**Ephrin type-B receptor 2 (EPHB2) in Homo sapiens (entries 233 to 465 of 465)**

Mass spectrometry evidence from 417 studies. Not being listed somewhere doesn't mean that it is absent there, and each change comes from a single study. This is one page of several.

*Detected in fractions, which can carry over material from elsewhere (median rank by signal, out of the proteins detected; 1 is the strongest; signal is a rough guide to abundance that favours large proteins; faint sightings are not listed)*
- HFFF-TERT fibroblasts, cell surface	rank 75 of 1900 (2 studies, 63 to 87)
- MIA PaCa-2 cells, cell surface	rank 100 of 1300 (1 study)
- PANC-1 cells, cell surface	rank 110 of 1400 (1 study)
- REH cells, cell surface	rank 140 of 2300 (1 study)
- OVCAR-8 cells, cell surface	rank 110 of 1300 (1 study)
- SH-SY5Y cells, cell surface	rank 150 of 2300 (1 study)
- kidney organoids, cell surface	rank 62 of 350 (1 study)
- colorectal cancer organoids, culture medium	rank 230 of 3700 (1 study)
- N/TERT keratinocytes, cell surface	rank 210 of 2800 (1 study)
- pancreatic cancer cell lines, cell surface	rank 240 of 3600 (1 study)
- plasma cells, cell surface	rank 260 of 3500 (1 study)
- pancreatic stellate cells, cell surface	rank 190 of 1800 (1 study)
- amniotic fluid, extracellular vesicles	rank 270 of 3400 (1 study)
- LS1034 cells, culture medium	rank 350 of 5700 (1 study)
- iPSC-derived astrocytes, extracellular vesicles	rank 300 of 3600 (1 study)
- RPMI 8226 cells, cell surface	rank 280 of 2900 (2 studies, 190 to 370)
- trophectoderm stem cells, extracellular vesicles	rank 260 of 2300 (1 study)
- HF-TERT fibroblasts, cell surface (Homo sapiens with human cytomegalovirus)	rank 240 of 1700 (1 study)
- PANC-1 cells, extracellular vesicles	rank 300 of 2500 (1 study)
- iPSC-derived astrocytes, extracellular vesicles (Homo sapiens with JC polyomavirus)	rank 360 of 3600 (1 study)
- fibroblasts, culture medium	rank 220 of 1300 (1 study)
- pancreatic cancer cell lines, culture medium	rank 300 of 1800 (1 study)
- MDA-MB-231 cells, extracellular vesicles	rank 300 of 1600 (2 studies, 220 to 370)
- MIA PaCa-2 cells, culture medium	rank 250 of 1100 (1 study)
- A549 cells, early endosomes (Homo sapiens with Influenza A virus)	rank 730 of 7400 (1 study)
- PANC-1 cells, culture medium	rank 390 of 2000 (2 studies, 220 to 560)
- cardiac progenitor cells, extracellular vesicles	rank 290 of 1100 (1 study)
- HEK293T cells, extracellular vesicles	rank 540 of 3400 (2 studies, 370 to 700)
- A549 cells, late endosomes (Homo sapiens with Influenza A virus)	rank 800 of 7200 (1 study)
- MDA-MB-231 cells, culture medium	rank 540 of 2700 (1 study)
- HEK293T cells, lysosomes	rank 580 of 2600 (1 study)
- LAPC-4 cells, extracellular vesicles	rank 860 of 5600 (1 study)
- RKO cells, culture medium	rank 560 of 2200 (1 study)
- MRC-5 cells, membranes	rank 690 of 2800 (1 study)
- NGP cells, plasma membrane	rank 980 of 5500 (1 study)
- HBEC34-KT cells, culture medium	rank 940 of 5000 (1 study)
- MDA-MB-468 cells, culture medium	rank 660 of 2400 (1 study)
- NB-EBC1 cells, plasma membrane	rank 980 of 5000 (1 study)
- HCT116 cells, membranes	rank 920 of 3800 (1 study)
- PNT2 cells, membranes	rank 830 of 3000 (1 study)
- Kelly cells, plasma membrane	rank 880 of 3400 (1 study)
- SH-SY5Y cells, mitochondria	rank 860 of 3000 (1 study)
- neuroblastoma xenograft, plasma membrane	rank 1100 of 4300 (1 study)
- U2OS cells, mitochondrial membranes	rank 1000 of 3600 (1 study)
- SHEP21N cells, membranes	rank 960 of 3200 (1 study)
- retina, RIPA buffer extract	rank 1200 of 4600 (1 study)
- NBL-S cells, plasma membrane	rank 1200 of 4800 (1 study)
- SK-N-BE(2)-C cells, plasma membrane	rank 1400 of 4900 (1 study)
- SW480 cells, culture medium	rank 1500 of 5100 (1 study)
- IMR-90 cells, soluble fraction	rank 1900 of 7100 (1 study)
- angular gyrus, sarkosyl-insoluble fraction	rank 2000 of 7500 (1 study)
- IMR-90 cells, insoluble fraction	rank 2100 of 7300 (1 study)

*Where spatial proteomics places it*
- plasma membrane	U2OS cells, Flp-In 293 cells, MRC-5 cells, HFFF2 cells, fibroblasts, HCC827 cells, NCI-H322 cells, HEK293 cells, SGBS preadipocytes, iNeurons, CFBE41o- cells, A549 cells

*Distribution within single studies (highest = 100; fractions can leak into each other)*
- biliary tract cancer cell lines 100, thyroid cancer cells 50, kidney cancer cell lines 46, central nervous system cancer cell lines 38, down to haematopoietic and lymphoid cancer cell lines 6
- HCC70 cells 100, HCC1187 cells 61, HCC1937 cells 46, HCC1954 cells 46, down to SK-BR-3 cells 19
- MDA-MB-157 cells 100, HCC38 cells 45, SUM149PT cells 35, BT-20 cells 34, down to T47D cells 14
- MDA-MB-231 cells 100, MDA-MB-468 cells 83, HCC1937 cells 42, HCC2157 cells 38, down to HCC1599 cells 25
- foreskin fibroblasts 100, embryoid bodies 37, induced pluripotent stem cells 19
- foreskin fibroblasts 100, embryonic stem cells 57, embryoid bodies 44
- REH cells cell surface 100, SEM cells cell surface 1, KOPN-8 cells cell surface 1, BEL-1 cells cell surface 1, down to RS4;11 cells cell surface 1
- SU.86.86 cells 100, KYSE-270 cells 5, TT cells 4, COR-L24 cells 3
- PNT2 cells membranes 100, Caco-2 cells membranes 16
- fractions of trophectoderm stem cells: extracellular vesicles 100, nanovesicles 7, whole 5
- CAL-33 cells 100, SK-N-AS cells 47, Jurkat cells 19, HEK293T cells 12
- RPE1 cells 100, U2OS cells 56, HCT116 cells 21, HEK293T cells 13
- HLE cells 100, HLF cells 56, HuH-6 cells 50, SNU-182 cells 49, down to HepG2 cells 1
- LPS141 cells 100, BLM cells 95, NCI-H1975 cells 58, A431 cells 44, down to NCI-H2030 cells 6
- GAMG cells 100, A549 cells 27, U2OS cells 21, RKO cells 4, down to HepG2 cells 1
- HLE cells 100, HLF cells 56, Huh-6 cells 51, SNU-182 cells 49, down to HepG2 cells 1
- NCI-H1975 cells culture medium 100, NCI-H1437 cells culture medium 27, NCI-H23 cells culture medium 13
- GIN28 cells membranes 100, GIN8 cells membranes 65, astrocytes membranes 29, GIN31 cells membranes 26
- fractions of DiFi cells: extracellular vesicles 100, heavy extracellular vesicles 23
- fractions of MDA-MB-231 cells: small extracellular vesicles 100, large extracellular vesicles 97, motile vesicles 75, blebbisomes 50

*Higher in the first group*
- human Calu-3 lung adenocarcinoma cells | alpha variant SARS-CoV-2 (7 days) vs not infected | 1.6x (n=3)
- human cerebral organoids derived from stem cells | day 25 vs day 0 of differentiation | 1.4x (n=4)
- human cerebral organoids derived from stem cells | day 43 vs day 0 of differentiation | 1.6x (n=4)
- human cerebral organoids derived from stem cells | day 70 vs day 0 of differentiation | 2.3x (n=4)
- human cerebral organoids derived from stem cells | day 120 vs day 0 of differentiation | 2.2x (n=4)
- primary human coronary artery endothelial cells cultured for 7 days | 1% O2 vs 20% O2 for 7 days | 1.9x (n=5)
- 10-week cortical organoids differentiated from human induced pluripotent stem cells vs human induced pluripotent stem cells (UCLiOO017-A-1 line) | cortical organoids (IDMA medium) vs undifferentiated iPSCs | 8x (n=3)
- 10-week cortical organoids differentiated from human induced pluripotent stem cells vs human induced pluripotent stem cells (UCLiOO017-A-1 line) | cortical organoids (BrainPhys medium) vs undifferentiated iPSCs | 7.8x (n=3)
- human neural stem cells differentiated in culture for 14 days vs human neural stem cells in culture | 14 days of differentiation (PBS) vs undifferentiated | 3.8x (n=3)
- embryoid bodies differentiated from human hi12 iPSCs vs human hi12 induced pluripotent stem cells | embryoid bodies vs iPSCs | 1.9x (n=3)
- human EW-3 Ewing sarcoma cells with doxycycline-inducible EWSR1-ERG shRNA | doxycycline-induced EWSR1-ERG knockdown vs untreated | 2x (n=3)
- human EW-7 Ewing sarcoma cells with doxycycline-inducible EWSR1-FLI1 shRNA | doxycycline-induced EWSR1-FLI1 knockdown vs untreated | 1.6x (n=3)
- human Hap1 cells | chloroquine vs untreated | 2x (n=2)
- human Hap1 cells | chloroquine vs untreated, both DDI2 knockout | 1.8x (n=2)
- human hiPSC-derived Ngn2-induced neurons vs human hiPSCs | Ngn2-induced neurons (18 days) vs hiPSCs | 11x (n=2)
- H9 human embryonic stem cells differentiating into induced neurons by NGN2 induction | day 1 vs day 0 of neuronal differentiation | 1.7x (n=2)
- H9 human embryonic stem cells differentiating into induced neurons by NGN2 induction | day 2 vs day 0 of neuronal differentiation | 2.4x (n=2)
- H9 human embryonic stem cells differentiating into induced neurons by NGN2 induction | day 4 vs day 0 of neuronal differentiation | 2.3x (n=2)
- H9 human embryonic stem cells differentiating into induced neurons by NGN2 induction | day 6 vs day 0 of neuronal differentiation | 3.3x (n=2); this study has 4 more such comparisons
- human iPSC-derived NGN2-induced glial-free excitatory neurons (igNeurons) differentiated from iPSCs | 9 days of differentiation vs undifferentiated iPSCs | 19x (n=3)
- human iPSC-derived NGN2-induced glial-free excitatory neurons (igNeurons) differentiated from iPSCs | day 40 neurons vs undifferentiated iPSCs | 23x (n=3)
- human iPSC-derived cells carrying doxycycline-inducible NGN2, cultured feeder-free | day 7 of neuronal induction vs undifferentiated iPSCs | 6.2x (n=3)
- human iPSC-derived cells carrying doxycycline-inducible NGN2, cultured feeder-free | day 14 of neuronal induction vs undifferentiated iPSCs | 6x (n=3)
- human induced pluripotent stem cells differentiated into keratinocytes in culture | day 17 of differentiation vs day 0 | 5.1x (n=5)
- human KOLF2.1J iPSCs differentiated into neurons in culture | day 3 of neuronal differentiation vs undifferentiated iPSCs | 8.5x (n=5)
- human KOLF2.1J iPSCs differentiated into neurons in culture | day 7 of neuronal differentiation vs undifferentiated iPSCs | 21x (n=5)
- human KOLF2.1J iPSCs differentiated into neurons in culture | day 10 of neuronal differentiation vs undifferentiated iPSCs | 17x (n=5)
- human KOLF2.1J iPSCs differentiated into neurons in culture | day 14 of neuronal differentiation vs undifferentiated iPSCs | 15x (n=5); this study has 2 more such comparisons
- human NGN3-inducible iPSC-derived neurons (NGN3m line) differentiated in culture | day 3 vs day 0 of doxycycline-induced NGN3 differentiation | 2.6x (n=3)
- human NGN3-inducible iPSC-derived neurons (NGN3m line) differentiated in culture | day 5 vs day 0 of doxycycline-induced NGN3 differentiation | 4.8x (n=3)
- human NGN3-inducible iPSC-derived neurons (NGN3m line) differentiated in culture | day 5 vs day 3 of doxycycline-induced NGN3 differentiation | 1.7x (n=3)
- human Ff-I01 iPSCs differentiated into hepatocyte-like cells in 2D culture | day 4 of differentiation vs day 0 iPSCs | 1.5x (n=2)
- human Ff-I01 iPSCs differentiated into hepatocyte-like cells in 2D culture | day 7 of differentiation vs day 0 iPSCs | 2.1x (n=3)
- human Ff-I01 iPSCs differentiated into hepatocyte-like cells in 2D culture | day 9 of differentiation vs day 0 iPSCs | 4.1x (n=3)
- human Ff-I01 iPSCs differentiated into hepatocyte-like cells in 2D culture | day 11 of differentiation vs day 0 iPSCs | 1.5x (n=3)
- human JMSU1 bladder cancer cells | erdafitinib-resistant vs parental | 2.8x (n=3)
- kidney organoids differentiated from human induced pluripotent stem cells | day 34 vs day 22 of differentiation | 2x (n=3)
- culture medium of human kidney PDGFRβ+ mesenchymal cells | TGF-β1 (72 h) vs untreated | 1.4x (n=3)
- culture medium of human kidney PDGFRβ+ mesenchymal cells | TGF-β1 (96 h) vs untreated | 1.5x (n=3)
- human LUHMES cells differentiated towards neurons in culture | day 15 of differentiation vs day 0, wild type | 2.7x (n=3)
- human LX2 hepatic stellate cells | TGFb vs serum-free medium alone | 1.8x (n=3)
- human LX-2 hepatic stellate cell line lysates | TGF-β1 vs untreated | 1.6x (n=6)
- human MCF10A cells | TGF-β1 (10 days) vs untreated | 1.5x (n=2)
- human MDA-MB-231 breast cancer cells | NEDD4 siRNA knockdown vs control siRNA | 1.5x (n=3)
- human MDA-MB-231 breast cancer cells | palbociclib (7 days) vs DMSO, in serum-containing medium | 1.3x (n=2)
- human MDA-MB-231 breast cancer cells vs human MCF-10A breast epithelial cells | MDA-MB-231 triple-negative breast cancer cells vs non-tumorigenic MCF-10A cells | 2.5x (n=9)
- human MDA-MB-231 triple-negative breast cancer cells | radioresistant vs parental (radiosensitive) | 5.5x (n=3)
- cell surface-enriched proteins from primary human pan-monocytes cultured overnight | IFNα2a vs untreated | 2.4x (n=2)
- human iPSC-derived patterned motor neurons | differentiation time point 10 vs time point 1 | 4.7x (n=2)
- human NB1 neuroblastoma cells | ALKAL2 with lorlatinib vs ALKAL2 alone, 24 h | 2.4x (n=2)
- human OCI-Ly18 diffuse large B cell lymphoma cells | DOT1L inhibitor plus EZH2 inhibitor vs DMSO | quantified only in Combination (n=4)
- human ReNcell neural stem cells differentiated into neurons | day 18 vs day 0 of neuronal induction, 2D culture | 1.7x (n=2)
- human ReNcell neural stem cells differentiated into neurons | day 8 vs day 0 of neuronal induction, 3D culture | 1.7x (n=2)
- human ReNcell neural stem cells differentiated into neurons | day 18 vs day 0 of neuronal induction, 3D culture | 1.8x (n=2)
- human SH-SY5Y neuroblastoma cells | heterozygous USP7 knockout vs wild type, undifferentiated | 6.8x (n=3)
- human SH-SY5Y neuroblastoma cells | heterozygous USP7 knockout vs wild type, differentiated | 2.2x (n=3)
- human SH-SY5Y neuroblastoma cells | differentiated vs undifferentiated, wild type | 7.6x (n=3)
- human SH-SY5Y neuroblastoma cells | differentiation for 10 days vs undifferentiated, wild type | 1.7x (n=3)
- human pluripotent stem cells differentiating into cerebral organoids | 4 days vs 0 min of differentiation | 1.7x (n=4)
- human pluripotent stem cells differentiating into cerebral organoids | 8 days vs 0 min of differentiation | 1.9x (n=4)
- human SW620 colorectal adenocarcinoma cells vs human SW480 colorectal adenocarcinoma cells | SW620 vs SW480 cells | 2x (n=3)

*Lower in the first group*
- human A549 lung carcinoma cells (lysate) | actinomycin D + nutlin-3a vs untreated | 3.1x (n=3)
- human A549 cells | NS1 G184R vs NS1 G184 virus (F103/M106 background) | 2x (n=6)
- human A549 lung adenocarcinoma cells | dexamethasone (1 µM, 48 h) vs untreated | 1.9x (n=4)
- ascending colon biopsies from pediatric patients | ulcerative colitis affected area vs control | 2.8x (n=30)
- primary human brain astrocytes cultured from healthy cortical tissue | SARS-CoV-2 infection vs mock | 1.7x (n=3)
- primary human brain astrocytes cultured from healthy cortical tissue | HIV-1 and SARS-CoV-2 co-infection vs mock | 1.9x (n=3)
- differentiated epithelial cells of human colon organoids grown in vitro vs stem cells of human colon organoids grown in vitro | differentiated cells vs stem cells | 1.6x (n=3)
- colorectal carcinoma tissue vs colorectal adenoma tissue | colorectal cancer vs adenoma | 1.7x (n=30)
- cultured human cancer cells carrying mutant p53 R273H | p62 knockdown vs control shRNA | 2.1x (n=2)
- cultured human cancer cells carrying mutant p53 R273H | p53 and p62 double knockdown vs control shRNA | 2x (n=2)
- human neocortex-derived neuroepithelial stem cell cultures | 120 days of differentiation vs undifferentiated stem cells | 1.6x (n=2)
- embryoid bodies differentiated from human HS980 embryonic stem cells vs human HS980 embryonic stem cells | embryoid body differentiation vs undifferentiated stem cells | 1.3x (n=3)
- human HEK293T cells | miR-34a vs negative control siRNA | 1.5x (n=5)
- human HFFF-TERT fibroblasts | vaccinia virus 8 h vs 18 h mock | 1.6x (n=3)
- human HFFF-TERT fibroblasts | vaccinia virus 12 h vs 18 h mock | 2x (n=3)
- human HFFF-TERT fibroblasts | vaccinia virus 18 h vs 18 h mock | 2.3x (n=3)
- human HFFF-TERT fibroblasts, cell-surface glycoprotein enrichment | vaccinia virus infection (18 h) vs mock | 5.1x (n=2)
- human hTERT RPE-1 retinal pigment epithelial cells | ionizing radiation-induced senescence vs proliferating cells | 2.7x (n=4)
- proliferative early-passage human IMR90 lung fibroblasts | DMAG-17 (3 days) vs untreated | 2.1x (n=3)
- human IMR90 lung fibroblasts | replicative senescence vs proliferative cells | 1.6x (n=4)
- induced hepatocytes differentiated from human iPSCs in culture vs human induced pluripotent stem cells | induced hepatocytes vs iPSCs, both control | 1.7x (n=5)
- small extracellular vesicles from the supernatant of human iPSC-derived astrocytes | JC polyomavirus infection (day 14) vs mock infection | 1.7x (n=4)
- small extracellular vesicles from the supernatant of human iPSC-derived astrocytes | JC polyomavirus infection (day 21) vs mock infection | 2x (n=4)
- human iPSC-derived cardiomyocytes | day 60 vs day 5 of maturation, wild type | 67x (n=3)
- human iPSC-derived cardiomyocytes | day 60 vs day 5 of maturation, cTnC D65A mutant | 25x (n=3)
- human induced pluripotent stem cells differentiated into keratinocytes in culture | passage 0 vs day 17 of differentiation | 2.4x (n=5)
- human Ff-I01 iPSCs differentiated into hepatocyte-like cells in 2D culture | day 17 of differentiation vs day 0 iPSCs | 1.7x (n=2)
- human Ff-I01 iPSCs differentiated into hepatocyte-like cells in 2D culture | day 21 of differentiation vs day 0 iPSCs | 2.5x (n=3)
- human MCF7 breast cancer cells | tamoxifen-resistant (TAMR) cells with 4-hydroxytamoxifen vs parental cells in normal medium | 1.6x (n=3)
- human PANC-1 pancreatic carcinoma cells | vvDD-IL15 vaccinia virus infection vs mock | 1.7x (n=4)
- human PANC-1 pancreatic carcinoma cells | vvDD-IL2 vaccinia virus infection vs mock | 1.9x (n=4)
- human PANC-1 pancreatic cancer cells | RMC-7977 (168 h) vs DMSO | 2x (n=3)
- pancreatic cells differentiated in vitro from human embryonic stem cell line HUES8 | day 59 duct-like organoids vs day 13 pancreatic progenitors | 1.8x (n=3)
- human RPE1 cells arrested in G1 with palbociclib | palbociclib 6 days vs 2 days | 1.6x (n=3)
- human RPE1 cells arrested in G1 with palbociclib | palbociclib alone (enlarged) vs palbociclib plus Torin1 for 6 days | 1.5x (n=3)
- human SH-SY5Y neuroblastoma cells | retinoic acid then retinoic acid plus TPA in 10% FBS for 6 days vs undifferentiated | 1.8x (n=3)
- human SH-SY5Y neuroblastoma cells | retinoic acid then retinoic acid plus TPA in 3% FBS for 6 days vs undifferentiated | 1.5x (n=3)
- human SW1222 colorectal cancer cells | acidic pH 6.4 vs pH 7.4, both in hypoxia | 1.9x (n=3)
- human U251 glioblastoma cells | 1 µM L41 (72 h) vs untreated | 1.5x (n=3)
- human U251 glioblastoma cells | 10 µM L41 (72 h) vs untreated | 2.5x (n=3)
- human U-2 OS osteosarcoma cells | 32 °C vs 37 °C in non-silencing control cells | 1.7x (n=4)
- human U-2 OS osteosarcoma cells | 32 °C vs 37 °C in CPSF6 knockdown cells | quantified only in CPSF6 KD 37 °C (n=4)
- urine of adult people | CKD stage 3 vs healthy controls | 3.5x (n=6)
- urine of people in living kidney transplantation | recipients 4 weeks after transplantation vs donors before transplantation | 2.3x (n=23)

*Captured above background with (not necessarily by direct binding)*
- anti-FLAG pull-downs from human 293FT cells | FLAG-SPSB1 pull-down vs empty vector pull-down | quantified only in SPSB1 bait (n=4)
- PhastID proximity-labeling streptavidin pull-downs from human A549 cells | wild-type KRAS PhastID pull-down vs no-bait control | quantified only in KRAS WT bait (n=3)
- PhastID proximity-labeling streptavidin pull-downs from human A549 cells | KRAS G12C PhastID pull-down vs no-bait control | quantified only in KRAS G12C bait (n=3)
- PhastID proximity-labeling streptavidin pull-downs from human A549 cells | KRAS G12D PhastID pull-down vs no-bait control | quantified only in KRAS G12D bait (n=3)
- streptavidin pull-downs of biotinylated proteins from CD9-knockout human A549 lung epithelial cells | CD9-TurboID vs cytosolic TurboID, 30 min biotin | quantified only in CD9 uninfected 30 min (n=3)
- streptavidin pull-downs of biotinylated proteins from CD9-knockout human A549 lung epithelial cells | CD9-TurboID vs cytosolic TurboID, 60 min biotin | quantified only in CD9 uninfected 60 min (n=3)
- streptavidin pull-downs of biotinylated proteins from CD9-knockout human A549 lung epithelial cells | CD9-TurboID vs cytosolic TurboID, 240 min biotin | quantified only in CD9 uninfected 240 min (n=3)
- surface-biotinylated proteins from immortalized human astrocyte cell line | biotin-labelled surface pull-down vs no-biotin control | quantified only in Astro biotin (n=3)
- streptavidin pull-downs of surface proximity-biotinylated proteins from human BLM melanoma cells | anti-PD-L1 proximity biotinylation pull-down vs IgG1 isotype control | 3x (n=3)
- Strep-Tactin pull-downs from human HEK293T cell lysate | H1.2 pull-down vs empty beads | quantified only in H1.2 (n=3)
- Strep-Tactin pull-downs from human HEK293T cell lysate | ubiquitin pull-down vs empty beads | quantified only in ubiquitin (n=3)
- cell surface of human 293T cells | biotinylated glycoproteins vs non-biotinylated background, parental cells | 180x (n=4)
- cell surface of human 293T cells | biotinylated glycoproteins vs non-biotinylated background, TECPR2 mutant cells | 620x (n=4)
- anti-FLAG pull-downs from human iPSC-derived neurons | FLAG-Tau V337M pull-down vs no-tag control | 2.2x (n=8)
- anti-FLAG pull-downs from human MDA-MB-231 cells | Flag-UBL3 pull-down vs Flag empty vector | quantified only in Flag-UBL3 (n=3)
- anti-FLAG pull-downs from human MDA-MB-231 cells | Flag-UBL3 pull-down vs Flag-UBL3 C113/114A mutant pull-down | quantified only in Flag-UBL3 (n=3)
- surface-biotinylated proteins from human NCH82 glioblastoma cells | biotin-labelled surface pull-down vs no-biotin control | quantified only in NCH82 biotin (n=3)
- streptavidin pull-downs from patient-derived glioblastoma culture U3017MG | surface-biotinylated capture vs control capture, hypoxia | quantified only in Surface hypoxia (n=3)
- NeutrAvidin pull-downs from polarized human T84 cell monolayers on transwell inserts | basolateral biotinylated pull-down vs non-biotinylated background | 9.1x (n=4)

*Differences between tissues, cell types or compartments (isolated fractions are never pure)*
- Homo sapiens cardiac progenitor cells extracellular vesicles | P1 subpopulation vs unfractionated bulk sEVs | 3.2x higher (n=4)
- Homo sapiens cardiac progenitor cells extracellular vesicles | P2 subpopulation vs unfractionated bulk sEVs | 1.5x higher (n=4)
- small extracellular vesicles from human cardiac progenitor cell cultures, SEC-separated | P1 vs P2 subpopulation | 2.2x higher (n=4)
- conditioned medium of human DiFi colorectal cancer cells | exomeres vs extracellular vesicle pellet, 2D culture | 4.8x lower (n=3)
- conditioned medium of human DiFi colorectal cancer cells | supermeres vs extracellular vesicle pellet, 3D culture | 3.7x higher (n=3)
- conditioned medium of human DiFi colorectal cancer cells grown in a 3D hollow-fiber bioreactor | non-vesicular fraction vs small EVs | 36x lower (n=4)
- Homo sapiens | fibroblasts vs iPSCs | 5.2x higher (n=3)
- Homo sapiens | foreskin fibroblasts vs HS980 embryonic stem cells | 1.7x higher (n=3)
- Homo sapiens | immortalized HCMEC/D3 cells vs primary HBMVEC | 1.7x lower (n=3)
- Homo sapiens | HUVECs vs iPSCs | 2.8x higher (n=3)
- Homo sapiens iPSC-derived cortical neurons | neurites vs somata, wild-type ZNF804A | 2.2x higher (n=5)
- extracellular vesicles from conditioned medium of human Jurkat cells | 30,000 g pellet vs 10,000 g pellet | 1.6x higher (n=3)
- extracellular vesicles from conditioned medium of human Jurkat cells | 100,000 g pellet vs 10,000 g pellet | 2.4x higher (n=3)
- human SW480 colorectal cancer cells | small extracellular vesicles vs cell lysate | quantified only in SW480 sEV (n=3)
- human SW480 colorectal cancer cells | large extracellular vesicles vs cell lysate | quantified only in SW480 lEV (n=3)
- Homo sapiens trophectoderm stem cells | extracellular vesicles vs whole cell lysate | 23x higher (n=6)

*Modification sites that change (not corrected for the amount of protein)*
- S575 phosphorylation (P29323): human OVCAR5 ovarian cancer cells | cisplatin for 24 h vs untreated, V5 control cells | quantified only in V5 untreated (n=4)
- S575 phosphorylation (P29323): human SW620 colorectal carcinoma cells | regorafenib, selumetinib, vemurafenib and GDC-0994 combination vs vehicle | 1.6x higher (n=2)
- S586 phosphorylation (P29323): human MIA PaCa-2 cells | 10% serum (10 min) vs untreated | 22x lower (n=4)
- S776 phosphorylation (P29323): human 5637 bladder cancer cells | hypoxia and glucose deprivation vs normoxia and glucose-replete | 2.2x lower (n=3)
- S776 phosphorylation (P29323): human NCI-H358 lung cancer cells | MRTX1257 (24 h) vs DMSO | 1.8x lower (n=4)
- S776 phosphorylation (P29323): human OE19 oesophageal adenocarcinoma cells | lapatinib (24 h) vs DMSO | 1.9x higher (n=3)
- S776 phosphorylation (P29323): human OVCAR5 ovarian cancer cells | cisplatin for 24 h vs untreated, V5-CT45 cells | 2.3x lower (n=4)
- S776 phosphorylation (P29323): human retinal pigment epithelial cells | USP7 inhibitor (2 h) vs untreated | 1.5x higher (n=3)
- S776 phosphorylation (P29323): human retinal pigment epithelial cells | USP7 inhibitor (4 h) vs untreated | 1.6x higher (n=2)
- S776 phosphorylation (P29323): human retinal pigment epithelial cells | okadaic acid vs untreated | 1.3x lower (n=3)
- S776 phosphorylation (P29323): human RPE-1 retinal pigment epithelial cells | DYRK1A(WT)-SFB overexpression vs parental | 2x higher (n=4)
- S776 phosphorylation (P29323): human RPE-1 retinal pigment epithelial cells | kinase-dead DYRK1A(K188R)-SFB vs wild-type DYRK1A-SFB overexpression | 2.9x lower (n=4)
- S776 phosphorylation (P29323): human pluripotent stem cells differentiating into cerebral organoids | 4 days vs 0 min of differentiation | 3x higher (n=4)
- S776 phosphorylation (P29323): human pluripotent stem cells differentiating into cerebral organoids | 8 days vs 0 min of differentiation | 3.4x higher (n=4)
- S776 phosphorylation (P29323): human SW837 colorectal cancer cells | MRTX1257 (24 h) vs DMSO | 1.4x lower (n=4)
- S898 phosphorylation (P29323): human PANC-1 pancreatic carcinoma cells | vvDD-IL2 vaccinia virus infection vs mock | 2.3x lower (n=4)
- T775 phosphorylation (P29323): human NCI-H358 lung cancer cells | MRTX1257 (24 h) vs DMSO | 1.4x lower (n=4)
- Y577 phosphorylation (P29323): human SW620 colorectal carcinoma cells | regorafenib, selumetinib, vemurafenib and GDC-0994 combination vs vehicle | 1.6x higher (n=2)
- Y584 phosphorylation (P29323): human SW620 colorectal carcinoma cells | regorafenib, selumetinib, vemurafenib and GDC-0994 combination vs vehicle | 1.6x higher (n=2)
- Y800 phosphotyrosine (P29323): orthotopic xenograft tumours of human HPAF-II pancreatic cancer cells in NSG mice | ETC-159 (56 h) vs vehicle | 2.3x higher (n=5)